# Bos taurus FBXW7, F-box/WD repeat-containing protein 7 [F1MNN4]

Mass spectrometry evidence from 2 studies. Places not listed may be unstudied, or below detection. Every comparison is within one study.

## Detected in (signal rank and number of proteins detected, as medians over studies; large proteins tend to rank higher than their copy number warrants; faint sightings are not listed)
* 8-12 cell embryo	#430 of 1600 (1 study)
* 4-6 cell embryo	#540 of 1600 (1 study)
* embryo	#1100 of 1700 (1 study)